SAUSA300_2357, ABC transporter, ATP-binding protein in Staphylococcus aureus

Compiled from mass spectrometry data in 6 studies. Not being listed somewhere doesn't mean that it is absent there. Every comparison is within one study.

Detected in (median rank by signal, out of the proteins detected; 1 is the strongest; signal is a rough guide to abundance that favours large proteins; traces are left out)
* cultured cells; #400 of 1400 (6 studies, 190 to 890)

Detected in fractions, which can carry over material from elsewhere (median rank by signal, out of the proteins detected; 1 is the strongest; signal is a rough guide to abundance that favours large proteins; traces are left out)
* cultured cells, culture medium; #320 of 1400 (1 study)

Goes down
* 16 h vs 3 h of growth, in cells of Staphylococcus aureus USA300 LAC grown in TSB: 2x (n=4)
* 6 h vs 3 h of growth, in secreted proteins from Staphylococcus aureus USA300 LAC cultures grown in TSB: 2.8x (n=4)
* 16 h vs 3 h of growth, in secreted proteins from Staphylococcus aureus USA300 LAC cultures grown in TSB: 2.8x (n=4)
* cefazolin (16 µg/mL) vs untreated, in Staphylococcus aureus USA300 JE2 cultures in BHI broth: 1.6x (n=3)